Caenorhabditis elegans Related to yeast Vacuolar Protein Sorting factor (vps-20) [Q9BL60]

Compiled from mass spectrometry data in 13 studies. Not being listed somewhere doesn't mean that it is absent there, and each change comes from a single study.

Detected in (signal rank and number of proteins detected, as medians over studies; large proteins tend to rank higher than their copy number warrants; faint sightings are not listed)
intestine  no. 1400 of 2100 (1 study)
whole organism  no. 2200 of 4500 (5 studies, 1700 to 2800)
whole body  no. 2400 of 5100 (4 studies, 2200 to 2800)
whole animal  no. 2700 of 5500 (2 studies, 2600 to 2700)
young adult  no. 2900 of 4900 (1 study)

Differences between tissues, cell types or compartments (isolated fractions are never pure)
Caenorhabditis elegans; gonad vs intestine, single-worm tissue: 7.1-fold lower (n=6)
Caenorhabditis elegans; gonad vs intestine, tissue pooled from five worms: 3.1-fold lower (n=4)
Caenorhabditis elegans; gonad vs intestine: 4.5-fold lower (n=3)